Zpbp, Zona pellucida-binding protein 1 in Mus musculus [Q62522]

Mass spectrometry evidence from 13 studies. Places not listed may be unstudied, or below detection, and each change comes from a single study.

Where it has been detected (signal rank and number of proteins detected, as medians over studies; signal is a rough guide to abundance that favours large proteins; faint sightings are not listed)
sperm  #35 of 4200 (3 studies, 18 to 120)
round spermatids  #640 of 6100 (2 studies, 490 to 780)
testis  #630 of 4800 (6 studies, 420 to 1700)

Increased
round spermatids vs late diplotene spermatocytes [sorted male germ cells from mouse testis]: 11-fold (n=3)
early pachytene vs zygotene spermatocytes [sorted male germ cells from mouse testis]: 1.7-fold (n=3)
early diplotene vs late pachytene spermatocytes [sorted male germ cells from mouse testis]: 1.7-fold (n=3)

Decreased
Tmem232 knockout vs wild type [sperm from the cauda epididymis of 8-week-old male mice]: 3-fold (n=3)
human aromatase overexpression (AROM+) vs wild type [testis of 11-month-old male mice]: 2.5-fold (n=3)
Mov10l1 conditional knockout vs littermate control [testes of adult mice]: 27-fold (n=5)
NHWD870 (4 mg/kg, 3 weeks) vs untreated [testis of six-week-old male C57 mice]: 2.1-fold (n=3)